Oryza sativa Eukaryotic translation initiation factor 2 alpha subunit family protein, expressed (LOC_Os03g18510)

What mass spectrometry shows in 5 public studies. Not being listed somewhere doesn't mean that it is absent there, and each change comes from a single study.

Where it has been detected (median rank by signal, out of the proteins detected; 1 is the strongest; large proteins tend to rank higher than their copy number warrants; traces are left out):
  leaf (Oryza sativa with Magnaporthe oryzae)  no. 460 of 2300 (1 study)
  leaf  no. 670 of 4500 (2 studies, 330 to 1000)
  shoot  no. 1100 of 4300 (1 study)
  shoot (Oryza sativa with Rhizoctonia solani)  no. 1200 of 4300 (1 study)
  seedling  no. 1300 of 4200 (1 study)
  anther  no. 970 of 1700 (1 study)